Polr3e (RNA polymerase III subunit E), Rattus norvegicus

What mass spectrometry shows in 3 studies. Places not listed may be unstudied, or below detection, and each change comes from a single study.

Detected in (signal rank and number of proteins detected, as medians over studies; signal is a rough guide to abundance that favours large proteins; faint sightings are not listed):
cultured neuronal cells	no. 2300 of 6300 (1 study)
heart primordium	no. 3100 of 7200 (1 study)
INS-1E cells	no. 4100 of 10000 (1 study)
primitive heart tube	no. 4100 of 7100 (1 study)

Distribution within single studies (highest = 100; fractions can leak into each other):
fractions of INS-1E cells: cytoplasm 100, whole 89, membranes 77, nucleus 41

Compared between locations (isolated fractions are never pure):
nucleus vs total lysate — Rattus norvegicus INS-1E cells — 2.2-fold lower (n=3)